== F2CZ65 (Predicted protein) in Hordeum vulgare ==

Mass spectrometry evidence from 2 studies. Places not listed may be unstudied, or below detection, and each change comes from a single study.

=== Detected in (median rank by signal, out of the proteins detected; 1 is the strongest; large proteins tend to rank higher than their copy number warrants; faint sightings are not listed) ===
* root  #370 of 1900 (1 study)
* shoot  #360 of 1800 (1 study)
* root tip  #590 of 3900 (1 study)

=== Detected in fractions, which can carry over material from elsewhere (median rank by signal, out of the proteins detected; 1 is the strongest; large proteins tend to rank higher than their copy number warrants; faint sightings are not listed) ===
* root tip, chromosome-depleted fraction  #770 of 4200 (1 study)
* root tip, chromosomes  #790 of 3400 (1 study)